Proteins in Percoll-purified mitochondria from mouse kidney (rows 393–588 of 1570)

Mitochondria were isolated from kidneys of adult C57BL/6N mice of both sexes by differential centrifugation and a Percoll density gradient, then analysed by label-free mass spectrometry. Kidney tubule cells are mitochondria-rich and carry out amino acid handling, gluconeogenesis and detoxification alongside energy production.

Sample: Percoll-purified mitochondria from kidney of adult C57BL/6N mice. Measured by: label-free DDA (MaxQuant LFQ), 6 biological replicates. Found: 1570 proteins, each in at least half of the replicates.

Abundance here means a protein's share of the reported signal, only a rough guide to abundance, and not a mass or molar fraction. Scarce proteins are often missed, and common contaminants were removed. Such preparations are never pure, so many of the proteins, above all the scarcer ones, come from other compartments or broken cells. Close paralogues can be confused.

| rank | gene | accession | protein | abundance (%) | detected in | annotated in |
| --- | --- | --- | --- | --- | --- | --- |
| 393 | Hsp90ab1 | P11499 | Heat shock protein HSP 90-beta | 0.022 | 6/6 | cytoplasm and melanosome |
| 394 | Cdh16 | O88338 | Cadherin-16 | 0.021 | 6/6 | cell membrane |
| 395 | Pnpt1 | Q8K1R3 | Polyribonucleotide nucleotidyltransferase 1, mitochondrial | 0.021 | 6/6 | cytoplasm and mitochondrion |
| 396 | Acox3 | Q9EPL9 | Peroxisomal acyl-coenzyme A oxidase 3 | 0.021 | 6/6 | peroxisome |
| 397 | Mtatp8 | P03930 | ATP synthase F(0) complex subunit 8 | 0.021 | 6/6 | mitochondrion |
| 398 | Hbb-bs | A8DUK4 | Beta-globin | 0.021 | 6/6 |  |
| 399 | Rars2 | Q3U186 | Probable arginine--tRNA ligase, mitochondrial | 0.021 | 6/6 | mitochondrion |
| 400 | Slirp | Q9D8T7 | SRA stem-loop-interacting RNA-binding protein, mitochondrial | 0.021 | 6/6 | mitochondrion and nucleus |
| 401 | Micos10 | Q7TNS2 | MICOS complex subunit Mic10 | 0.021 | 6/6 | mitochondrion |
| 402 | Hebp1 | Q9R257 | Heme-binding protein 1 | 0.021 | 6/6 | cytoplasm |
| 403 | Coq7 | P97478 | NADPH-dependent 3-demethoxyubiquinone 3-hydroxylase, mitochondrial | 0.021 | 6/6 | mitochondrion |
| 404 | Abcb8 | Q9CXJ4 | Mitochondrial potassium channel ATP-binding subunit | 0.02 | 6/6 | mitochondrion |
| 405 | Oxsm | Q9D404 | 3-oxoacyl-[acyl-carrier-protein] synthase, mitochondrial | 0.02 | 6/6 | mitochondrion |
| 406 | Eno1 | P17182 | Alpha-enolase | 0.02 | 6/6 | cytoplasm and cell membrane |
| 407 | Gpx4 | O70325 | Phospholipid hydroperoxide glutathione peroxidase GPX4 | 0.02 | 6/6 | mitochondrion and cytoplasm |
| 408 | Crot | Q9DC50 | Peroxisomal carnitine O-octanoyltransferase | 0.02 | 6/6 | peroxisome |
| 409 | Ces1f | Q91WU0 | Carboxylesterase 1F | 0.02 | 6/6 | lipid droplet and cytoplasm |
| 410 | Agk | Q9ESW4 | Acylglycerol kinase, mitochondrial | 0.02 | 6/6 | mitochondrion |
| 411 | Ndufa11 | Q9D8B4 | NADH dehydrogenase [ubiquinone] 1 alpha subcomplex subunit 11 | 0.02 | 6/6 | mitochondrion |
| 412 | Rpn1 | Q91YQ5 | Dolichyl-diphosphooligosaccharide--protein glycosyltransferase subunit 1 | 0.02 | 6/6 | endoplasmic reticulum |
| 413 | Poldip2 | Q91VA6 | Polymerase delta-interacting protein 2 | 0.02 | 6/6 | mitochondrion and nucleus |
| 414 | Sdr39u1 | Q5M8N4 | Epimerase family protein SDR39U1 | 0.02 | 6/6 |  |
| 415 | Acad11 | Q80XL6 | Acyl-CoA dehydrogenase family member 11 | 0.02 | 6/6 | peroxisome and mitochondrion |
| 416 | Acaa1b | Q8VCH0 | 3-ketoacyl-CoA thiolase B, peroxisomal | 0.019 | 6/6 | peroxisome |
| 417 | Scpep1 | Q920A5 | Retinoid-inducible serine carboxypeptidase | 0.019 | 6/6 | secreted |
| 418 | Ndufaf1 | Q9CWX2 | Complex I intermediate-associated protein 30, mitochondrial | 0.019 | 6/6 | mitochondrion |
| 419 | Slc25a45 | Q8CFJ7 | Solute carrier family 25 member 45 | 0.019 | 6/6 | mitochondrion |
| 420 | Ndufaf2 | Q59J78 | NADH dehydrogenase [ubiquinone] 1 alpha subcomplex assembly factor 2 | 0.019 | 6/6 | mitochondrion |
| 421 | Prodh2 | Q8VCZ9 | Hydroxyproline dehydrogenase | 0.019 | 6/6 |  |
| 422 | Coa3 | Q9D2R6 | Cytochrome c oxidase assembly factor 3 homolog, mitochondrial | 0.019 | 6/6 | mitochondrion |
| 423 | Mdh1 | P14152 | Malate dehydrogenase, cytoplasmic | 0.019 | 6/6 | cytoplasm and cytosol |
| 424 | Afg1l | Q3V384 | AFG1-like ATPase | 0.019 | 6/6 | mitochondrion |
| 425 | Alb | P07724 | Albumin | 0.019 | 6/6 | secreted |
| 426 | Gcsh | Q91WK5 | Glycine cleavage system H protein, mitochondrial | 0.018 | 6/6 | mitochondrion |
| 427 | Atad1 | Q9D5T0 | Outer mitochondrial transmembrane helix translocase | 0.018 | 6/6 | mitochondrion and peroxisome |
| 428 | Dap3 | Q9ER88 | Small ribosomal subunit protein mS29 | 0.018 | 6/6 | mitochondrion |
| 429 | Rrbp1 | Q99PL5 | Ribosome-binding protein 1 | 0.018 | 6/6 | endoplasmic reticulum |
| 430 | Ca5b | Q9QZA0 | Carbonic anhydrase 5B, mitochondrial | 0.018 | 6/6 | mitochondrion |
| 431 | Idh1 | O88844 | Isocitrate dehydrogenase [NADP] cytoplasmic | 0.018 | 6/6 | cytoplasm and cytosol |
| 432 | Ssbp1 | Q9CYR0 | Single-stranded DNA-binding protein, mitochondrial | 0.018 | 6/6 | mitochondrion |
| 433 | Pyroxd2 | Q3U4I7 | Pyridine nucleotide-disulfide oxidoreductase domain-containing protein 2 | 0.018 | 6/6 | mitochondrion |
| 434 | Pam16 | Q9CQV1 | Mitochondrial import inner membrane translocase subunit TIM16 | 0.018 | 6/6 | mitochondrion |
| 435 | Tpp1 | O89023 | Tripeptidyl-peptidase 1 | 0.018 | 6/6 | lysosome and melanosome |
| 436 | Yme1l1 | O88967 | ATP-dependent zinc metalloprotease YME1L1 | 0.017 | 6/6 | mitochondrion |
| 437 | Coq6 | Q8R1S0 | Ubiquinone biosynthesis monooxygenase COQ6, mitochondrial | 0.017 | 6/6 | mitochondrion and Golgi |
| 438 | Canx | P35564 | Calnexin | 0.017 | 6/6 | endoplasmic reticulum and mitochondrion |
| 439 | Ces1d | Q8VCT4 | Carboxylesterase 1D | 0.017 | 6/6 | endoplasmic reticulum and cytoplasm |
| 440 | Taco1 | Q8K0Z7 | Translational activator of cytochrome c oxidase 1 | 0.017 | 6/6 | mitochondrion |
| 441 | Selenbp1 | P17563 | Methanethiol oxidase | 0.017 | 6/6 | nucleus and cytoplasm |
| 442 | P33monox | Q9DBN4 | Putative monooxygenase p33MONOX | 0.017 | 6/6 | cytoplasm |
| 443 | Ndufb11 | O09111 | NADH dehydrogenase [ubiquinone] 1 beta subcomplex subunit 11, mitochondrial | 0.017 | 6/6 | mitochondrion |
| 444 | Lyrm4 | Q8K215 | LYR motif-containing protein 4 | 0.017 | 6/6 | mitochondrion and nucleus |
| 445 | Ccdc90b | Q8C3X2 | Coiled-coil domain-containing protein 90B, mitochondrial | 0.017 | 6/6 | mitochondrion |
| 446 | Tomm40 | Q9QYA2 | Mitochondrial import receptor subunit TOM40 homolog | 0.017 | 6/6 | mitochondrion |
| 447 | Akr1b10 | G5E895 | aldose reductase | 0.017 | 6/6 |  |
| 448 | Sptbn1 | Q62261 | Spectrin beta chain, non-erythrocytic 1 | 0.017 | 6/6 | cytoplasm and cytoskeleton |
| 449 | Atp6v1b2 | P62814 | V-type proton ATPase subunit B, brain isoform | 0.017 | 6/6 | apical cell membrane and melanosome |
| 450 | Ecsit | Q9QZH6 | Evolutionarily conserved signaling intermediate in Toll pathway, mitochondrial | 0.017 | 6/6 | cytoplasm and nucleus |
| 451 | Rab5c | P35278 | Ras-related protein Rab-5C | 0.016 | 6/6 | cell membrane and early endosome membrane |
| 452 | Fdxr | Q61578 | NADPH:adrenodoxin oxidoreductase, mitochondrial | 0.016 | 6/6 | mitochondrion |
| 453 | Apoo | Q9DCZ4 | MICOS complex subunit Mic26 | 0.016 | 6/6 | mitochondrion and endoplasmic reticulum |
| 454 | Spr | Q64105 | Sepiapterin reductase | 0.016 | 6/6 | cytoplasm |
| 455 | Slc25a51 | Q5HZI9 | Mitochondrial nicotinamide adenine dinucleotide transporter SLC25A51 | 0.016 | 6/6 | mitochondrion |
| 456 | Slc25a21 | Q8BZ09 | Mitochondrial 2-oxodicarboxylate carrier | 0.016 | 6/6 | mitochondrion |
| 457 | Q8VE95 | Q8VE95 | UPF0598 protein C8orf82 homolog | 0.016 | 6/6 |  |
| 458 | Cyb5b | Q9CQX2 | Cytochrome b5 type B | 0.016 | 6/6 | mitochondrion |
| 459 | Mrps27 | Q8BK72 | Small ribosomal subunit protein mS27 | 0.016 | 6/6 | cytoplasm and mitochondrion |
| 460 | Mtch1 | Q791T5 | Mitochondrial carrier homolog 1 | 0.016 | 6/6 | mitochondrion |
| 461 | Rab11b | P46638 | Ras-related protein Rab-11B | 0.016 | 6/6 | recycling endosome membrane and cytoplasmic vesicle |
| 462 | Clpb | Q60649 | Mitochondrial disaggregase | 0.016 | 6/6 | mitochondrion |
| 463 | Glrx5 | Q80Y14 | Glutaredoxin-related protein 5, mitochondrial | 0.015 | 6/6 | mitochondrion |
| 464 | Rmdn1 | Q9DCV4 | Regulator of microtubule dynamics protein 1 | 0.015 | 6/6 | cytoplasm and cytoskeleton |
| 465 | Ptcd3 | Q14C51 | Small ribosomal subunit protein mS39 | 0.015 | 6/6 | mitochondrion |
| 466 | Mrpl37 | Q921S7 | Large ribosomal subunit protein mL37 | 0.015 | 6/6 | mitochondrion |
| 467 | Cox20 | Q9D7J4 | Cytochrome c oxidase assembly protein COX20, mitochondrial | 0.015 | 6/6 | mitochondrion |
| 468 | Cpt1b | Q924X2 | Carnitine O-palmitoyltransferase 1, muscle isoform | 0.015 | 6/6 | mitochondrion |
| 469 | Mrrf | Q9D6S7 | Ribosome-recycling factor, mitochondrial | 0.015 | 6/6 | mitochondrion |
| 470 | Prdx1 | P35700 | Peroxiredoxin-1 | 0.015 | 6/6 | cytoplasm |
| 471 | Ccdc51 | Q3URS9 | Mitochondrial potassium channel | 0.015 | 6/6 | mitochondrion |
| 472 | Lamp2 | P17047 | Lysosome-associated membrane glycoprotein 2 | 0.014 | 6/6 | lysosome and endosome membrane |
| 473 | Ctsz | Q9WUU7 | Cathepsin Z | 0.014 | 6/6 | lysosome |
| 474 | Ugt3a2 | Q8JZZ0 | UDP-glucuronosyltransferase 3A2 | 0.014 | 6/6 | membrane |
| 475 | Macrod1 | Q922B1 | ADP-ribose glycohydrolase MACROD1 | 0.014 | 6/6 | nucleus |
| 476 | Acnat1 | A2AKK5 | Acyl-coenzyme A amino acid N-acyltransferase 1 | 0.014 | 6/6 | peroxisome |
| 477 | Mix23 | Q8R3Q6 | Protein MIX23 | 0.014 | 6/6 |  |
| 478 | Rap1b | Q99JI6 | Ras-related protein Rap-1b | 0.014 | 6/6 | cell membrane and cytoplasm |
| 479 | Mrps7 | Q80X85 | Small ribosomal subunit protein uS7m | 0.014 | 6/6 | mitochondrion |
| 480 | Me3 | Q8BMF3 | NADP-dependent malic enzyme, mitochondrial | 0.014 | 6/6 | mitochondrion |
| 481 | Maip1 | Q8BHE8 | m-AAA protease-interacting protein 1, mitochondrial | 0.014 | 6/6 | mitochondrion |
| 482 | Coq3 | Q8BMS4 | Ubiquinone biosynthesis O-methyltransferase, mitochondrial | 0.014 | 6/6 | mitochondrion |
| 483 | Gfer | P56213 | FAD-linked sulfhydryl oxidase ALR | 0.014 | 6/6 | mitochondrion |
| 484 | Qdpr | Q8BVI4 | Dihydropteridine reductase | 0.014 | 6/6 |  |
| 485 | Mcur1 | Q9CXD6 | Mitochondrial calcium uniporter regulator 1 | 0.013 | 6/6 | mitochondrion |
| 486 | Acss3 | Q14DH7 | Acyl-CoA synthetase short-chain family member 3, mitochondrial | 0.013 | 6/6 | mitochondrion |
| 487 | Mtnd5 | P03921 | NADH-ubiquinone oxidoreductase chain 5 | 0.013 | 6/6 | mitochondrion |
| 488 | Tmem256 | Q5F285 | Transmembrane protein 256 | 0.013 | 6/6 | membrane |
| 489 | Hexb | P20060 | Beta-hexosaminidase subunit beta | 0.013 | 6/6 | lysosome and cytoplasmic vesicle |
| 490 | Ctsa | P16675 | Lysosomal protective protein | 0.013 | 6/6 | lysosome |
| 491 | Mrps9 | Q9D7N3 | Small ribosomal subunit protein uS9m | 0.013 | 6/6 | mitochondrion |
| 492 | Rab7a | P51150 | Ras-related protein Rab-7a | 0.013 | 6/6 | cytoplasmic vesicle and phagosome membrane |
| 493 | Coa7 | Q921H9 | Cytochrome c oxidase assembly factor 7 | 0.013 | 6/6 | mitochondrion |
| 494 | Mrps5 | Q99N87 | Small ribosomal subunit protein uS5m | 0.013 | 6/6 | mitochondrion |
| 495 | Mrps34 | Q9JIK9 | Small ribosomal subunit protein mS34 | 0.013 | 6/6 | mitochondrion |
| 496 | Nmnat3 | Q99JR6 | Nicotinamide/nicotinic acid mononucleotide adenylyltransferase 3 | 0.013 | 6/6 | mitochondrion |
| 497 | Mrps31 | Q61733 | Small ribosomal subunit protein mS31 | 0.013 | 6/6 | mitochondrion |
| 498 | Mrpl40 | Q9Z2Q5 | Large ribosomal subunit protein mL40 | 0.013 | 6/6 | mitochondrion |
| 499 | Bdh2 | Q8JZV9 | Dehydrogenase/reductase SDR family member 6 | 0.012 | 6/6 | cytoplasm |
| 500 | Fam136a | Q9CR98 | Protein FAM136A | 0.012 | 6/6 |  |
| 501 | Sdhd | Q9CXV1 | Succinate dehydrogenase [ubiquinone] cytochrome b small subunit, mitochondrial | 0.012 | 6/6 | mitochondrion |
| 502 | Por | P37040 | NADPH--cytochrome P450 reductase | 0.012 | 6/6 | endoplasmic reticulum |
| 503 | Msrb2 | Q78J03 | Methionine-R-sulfoxide reductase B2, mitochondrial | 0.012 | 6/6 | mitochondrion |
| 504 | Oxnad1 | Q8VE38 | Oxidoreductase NAD-binding domain-containing protein 1 | 0.012 | 6/6 |  |
| 505 | Fxn | O35943 | Frataxin, mitochondrial | 0.012 | 6/6 | mitochondrion and cytoplasm |
| 506 | Fhit | O89106 | Bis(5'-adenosyl)-triphosphatase | 0.012 | 6/6 | cytoplasm and nucleus |
| 507 | Hscb | Q8K3A0 | Iron-sulfur cluster co-chaperone protein HscB | 0.012 | 6/6 | cytoplasm and mitochondrion |
| 508 | Ezr | P26040 | Ezrin | 0.012 | 6/6 | apical cell membrane and cell projection |
| 509 | Hdhd5 | Q91WM2 | Haloacid dehalogenase-like hydrolase domain-containing 5 | 0.012 | 6/6 |  |
| 510 | Lgmn | O89017 | Legumain | 0.012 | 6/6 | lysosome |
| 511 | Spg7 | Q3ULF4 | Mitochondrial inner membrane m-AAA protease component paraplegin | 0.012 | 6/6 | mitochondrion |
| 512 | Sfxn5 | Q925N0 | Sideroflexin-5 | 0.012 | 6/6 | mitochondrion |
| 513 | Mrps35 | Q8BJZ4 | Small ribosomal subunit protein mS35 | 0.012 | 6/6 | mitochondrion |
| 514 | Mrps15 | Q9DC71 | Small ribosomal subunit protein uS15m | 0.012 | 6/6 | mitochondrion |
| 515 | Sco1 | Q5SUC9 | Protein SCO1 homolog, mitochondrial | 0.012 | 6/6 | mitochondrion |
| 516 | Sirt5 | Q8K2C6 | NAD-dependent protein deacylase sirtuin-5, mitochondrial | 0.012 | 6/6 | mitochondrion and cytoplasm |
| 517 | Acaa1a | Q921H8 | 3-ketoacyl-CoA thiolase A, peroxisomal | 0.012 | 6/6 | peroxisome |
| 518 | Glb1 | P23780 | Beta-galactosidase | 0.012 | 6/6 | lysosome |
| 519 | Lamp1 | P11438 | Lysosome-associated membrane glycoprotein 1 | 0.011 | 6/6 | lysosome and endosome membrane |
| 520 | Mrpl1 | Q99N96 | Large ribosomal subunit protein uL1m | 0.011 | 6/6 | mitochondrion |
| 521 | Slc25a35 | Q5SWT3 | Solute carrier family 25 member 35 | 0.011 | 6/6 | mitochondrion |
| 522 | Hccs | P53702 | Holocytochrome c-type synthase | 0.011 | 6/6 | mitochondrion and membrane |
| 523 | Dao | P18894 | D-amino-acid oxidase | 0.011 | 6/6 | peroxisome and cytoplasm |
| 524 | Ldhb | P16125 | L-lactate dehydrogenase B chain | 0.011 | 6/6 | cytoplasm and mitochondrion |
| 525 | Ndufaf7 | Q9CWG8 | Protein arginine methyltransferase NDUFAF7, mitochondrial | 0.011 | 6/6 | mitochondrion |
| 526 | Acot7 | Q91V12 | Cytosolic acyl coenzyme A thioester hydrolase | 0.011 | 4/6 | cytoplasm and cytosol |
| 527 | Iba57 | Q8CAK1 | Iron-sulfur cluster assembly factor IBA57, mitochondrial | 0.011 | 6/6 | mitochondrion |
| 528 | Nfu1 | Q9QZ23 | NFU1 iron-sulfur cluster scaffold homolog, mitochondrial | 0.011 | 6/6 | mitochondrion and cytoplasm |
| 529 | Rab14 | Q91V41 | Ras-related protein Rab-14 | 0.011 | 6/6 | recycling endosome and early endosome membrane |
| 530 | Pdk1 | Q8BFP9 | [Pyruvate dehydrogenase (acetyl-transferring)] kinase isozyme 1, mitochondrial | 0.011 | 6/6 | mitochondrion |
| 531 | Mthfs | Q9D110 | 5-formyltetrahydrofolate cyclo-ligase | 0.011 | 6/6 | cytoplasm |
| 532 | Galns | Q571E4 | N-acetylgalactosamine-6-sulfatase | 0.011 | 6/6 | lysosome |
| 533 | Rpn2 | Q9DBG6 | Dolichyl-diphosphooligosaccharide--protein glycosyltransferase subunit 2 | 0.011 | 6/6 | endoplasmic reticulum |
| 534 | Ndufaf4 | Q9D1H6 | NADH dehydrogenase [ubiquinone] 1 alpha subcomplex assembly factor 4 | 0.011 | 6/6 | mitochondrion and membrane |
| 535 | Ugt1a6 | Q64435 | UDP-glucuronosyltransferase 1A6 | 0.011 | 6/6 | microsome and endoplasmic reticulum |
| 536 | Actc1 | P68033 | Actin, alpha cardiac muscle 1 | 0.011 | 6/6 | cytoplasm and cytoskeleton |
| 537 | Cox15 | Q8BJ03 | Heme A synthase COX15 | 0.011 | 6/6 | mitochondrion |
| 538 | Timm8a1 | Q9WVA2 | Mitochondrial import inner membrane translocase subunit Tim8 A | 0.011 | 6/6 | mitochondrion |
| 539 | Dhodh | O35435 | Dihydroorotate dehydrogenase (quinone), mitochondrial | 0.011 | 6/6 | mitochondrion |
| 540 | Mrpl46 | Q9EQI8 | Large ribosomal subunit protein mL46 | 0.011 | 6/6 | mitochondrion |
| 541 | Mrps6 | P58064 | Small ribosomal subunit protein bS6m | 0.011 | 6/6 | mitochondrion |
| 542 | Actn4 | A0A1L1SV25 | Actinin alpha 4 | 0.011 | 6/6 |  |
| 543 | Oxa1l | Q8BGA9 | Mitochondrial inner membrane protein OXA1L | 0.01 | 6/6 | mitochondrion |
| 544 | Arsb | P50429 | Arylsulfatase B | 0.01 | 6/6 | lysosome and cell surface |
| 545 | Ndufa1 | O35683 | NADH dehydrogenase [ubiquinone] 1 alpha subcomplex subunit 1 | 0.01 | 5/6 | mitochondrion |
| 546 | Apoa4 | P06728 | Apolipoprotein A-IV | 0.01 | 6/6 | secreted |
| 547 | Fam210a | Q8BGY7 | Protein FAM210A | 0.01 | 6/6 | membrane and mitochondrion |
| 548 | Pck2 | Q8BH04 | Phosphoenolpyruvate carboxykinase [GTP], mitochondrial | 0.01 | 6/6 | mitochondrion |
| 549 | Mmaa | Q8C7H1 | Methylmalonic aciduria type A homolog, mitochondrial | 0.01 | 6/6 | mitochondrion and cytoplasm |
| 550 | Bckdk | O55028 | Branched-chain alpha-ketoacid dehydrogenase kinase | 0.01 | 6/6 | mitochondrion |
| 551 | Cox7a1 | P56392 | Cytochrome c oxidase subunit 7A1, mitochondrial | 0.01 | 6/6 | mitochondrion |
| 552 | Bcl2l13 | P59017 | Bcl-2-like protein 13 | 0.01 | 6/6 | mitochondrion |
| 553 | Tuba1c | P68373 | Tubulin alpha-1C chain | 0.01 | 5/6 | cytoplasm and cytoskeleton |
| 554 | Iah1 | Q9DB29 | Isoamyl acetate-hydrolyzing esterase 1 homolog | 0.01 | 6/6 |  |
| 555 | Mrps23 | Q8VE22 | Small ribosomal subunit protein mS23 | 0.01 | 6/6 | mitochondrion |
| 556 | Cyp27a1 | Q9DBG1 | Sterol 26-hydroxylase, mitochondrial | 0.0099 | 6/6 | mitochondrion |
| 557 | Abhd14b | Q8VCR7 | Putative protein-lysine deacylase ABHD14B | 0.0098 | 6/6 | cytoplasm and nucleus |
| 558 | Asah1 | Q9WV54 | Acid ceramidase | 0.0097 | 6/6 | lysosome and secreted |
| 559 | Atp6v1e1 | P50518 | V-type proton ATPase subunit E 1 | 0.0097 | 6/6 | apical cell membrane and cytoplasmic vesicle |
| 560 | Hacl1 | Q9QXE0 | 2-hydroxyacyl-CoA lyase 1 | 0.0097 | 6/6 | peroxisome |
| 561 | Mrpl30 | Q9D7N6 | Large ribosomal subunit protein uL30m | 0.0097 | 6/6 | mitochondrion |
| 562 | Isoc2b | Q9DCC7 | Isochorismatase domain-containing protein 2B | 0.0096 | 6/6 | cytoplasm and nucleus |
| 563 | Isca2 | Q9DCB8 | Iron-sulfur cluster assembly 2 homolog, mitochondrial | 0.0096 | 6/6 | mitochondrion |
| 564 | Tomm22 | Q9CPQ3 | Mitochondrial import receptor subunit TOM22 homolog | 0.0096 | 6/6 | mitochondrion |
| 565 | Pdia4 | P08003 | Protein disulfide-isomerase A4 | 0.0096 | 6/6 | endoplasmic reticulum and melanosome |
| 566 | Agps | Q8C0I1 | Alkyldihydroxyacetonephosphate synthase, peroxisomal | 0.0096 | 6/6 | peroxisome |
| 567 | Gpd1 | P13707 | Glycerol-3-phosphate dehydrogenase [NAD(+)], cytoplasmic | 0.0096 | 6/6 | cytoplasm |
| 568 | Nt5c2 | Q3V1L4 | Cytosolic purine 5'-nucleotidase | 0.0095 | 6/6 | cytoplasm and cytosol |
| 569 | Cpq | Q9WVJ3 | Carboxypeptidase Q | 0.0095 | 6/6 | endoplasmic reticulum and Golgi |
| 570 | Xpnpep1 | Q6P1B1 | Xaa-Pro aminopeptidase 1 | 0.0095 | 6/6 | cytoplasm and cytosol |
| 571 | Tha1 | Q6XPS7 | L-threonine aldolase | 0.0095 | 6/6 |  |
| 572 | Fmo4 | Q8VHG0 | Dimethylaniline monooxygenase [N-oxide-forming] 4 | 0.0095 | 6/6 | microsome membrane and endoplasmic reticulum |
| 573 | Mrpl53 | Q9D1H8 | Large ribosomal subunit protein mL53 | 0.0095 | 6/6 | mitochondrion |
| 574 | Rab10 | P61027 | Ras-related protein Rab-10 | 0.0094 | 6/6 | cytoplasmic vesicle membrane and Golgi |
| 575 | Slc30a9 | Q5IRJ6 | Proton-coupled zinc antiporter SLC30A9, mitochondrial | 0.0094 | 6/6 | mitochondrion and nucleus |
| 576 | Synj2bp | Q9D6K5 | Synaptojanin-2-binding protein | 0.0094 | 6/6 | mitochondrion and cytoplasm |
| 577 | Serhl | Q9EPB5 | Serine hydrolase-like protein | 0.0094 | 6/6 | cytoplasm and perinuclear region |
| 578 | Tcn2 | O88968 | Transcobalamin-2 | 0.0094 | 6/6 | secreted |
| 579 | Mrps30 | Q9D0G0 | Large ribosomal subunit protein mL65 | 0.0094 | 6/6 | mitochondrion |
| 580 | Mrpl39 | Q9JKF7 | Large ribosomal subunit protein mL39 | 0.0093 | 6/6 | mitochondrion |
| 581 | Pdp2 | Q504M2 | [Pyruvate dehydrogenase [acetyl-transferring]]-phosphatase 2, mitochondrial | 0.0092 | 6/6 | mitochondrion |
| 582 | Nipsnap3b | Q9CQE1 | Protein NipSnap homolog 3B | 0.0091 | 6/6 | cytoplasm and cytosol |
| 583 | Slc25a22 | Q9D6M3 | Mitochondrial glutamate carrier 1 | 0.0091 | 6/6 | mitochondrion |
| 584 | Pdzk1 | Q9JIL4 | Na(+)/H(+) exchange regulatory cofactor NHE-RF3 | 0.009 | 6/6 | membrane and cell membrane |
| 585 | Ppox | P51175 | Protoporphyrinogen oxidase | 0.009 | 6/6 | mitochondrion |
| 586 | Yars2 | Q8BYL4 | Tyrosine--tRNA ligase, mitochondrial | 0.0089 | 6/6 | mitochondrion |
| 587 | Gstm1 | P10649 | Glutathione S-transferase Mu 1 | 0.0089 | 6/6 | cytoplasm |
| 588 | Cltc | Q68FD5 | Clathrin heavy chain 1 | 0.0089 | 6/6 | cytoplasmic vesicle membrane and membrane |